**Gallus gallus Uncharacterized protein (RINT1)**

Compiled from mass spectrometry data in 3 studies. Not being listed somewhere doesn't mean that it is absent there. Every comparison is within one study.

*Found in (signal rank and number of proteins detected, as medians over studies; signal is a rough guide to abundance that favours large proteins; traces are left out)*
- DT40 cells: rank 3500 of 6100 (1 study)
- midbrain: rank 3600 of 5800 (1 study)
- chondrogenic micromass culture: rank 3800 of 5900 (1 study)

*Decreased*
- day 15 vs day 1 of chondrogenic culture [chondrogenic micromass cultures from chicken embryonic limb bud chondroprogenitor cells]: 1.6-fold (n=3)